**At1g54020 GDSL esterase/lipase At1g54020 in Arabidopsis thaliana [Q9C5N8]**

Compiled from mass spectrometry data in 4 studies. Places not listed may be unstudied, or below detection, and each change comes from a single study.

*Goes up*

low phosphate with jasmonic acid vs control medium — chromatin-enriched fraction of 5-day-old etiolated Arabidopsis thaliana Col-0 seedling shoots — quantified only in WT low Pi+JA (n=3)
150 mM NaCl for 2 days vs untreated, in Col-0 — seedlings of Arabidopsis thaliana Col-0 — quantified only in Col-0 salt (n=3)
snap33-1 mutant vs wild type — 12-day-old Arabidopsis thaliana seedlings — 11-fold (n=3)

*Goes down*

cold (5 °C, 7 days) at low light vs 20 °C at standard light, both with dexamethasone — leaves of hydroponically grown Arabidopsis thaliana plants carrying dexamethasone-inducible HvCKX2 (DEX:CKX) — 5.6-fold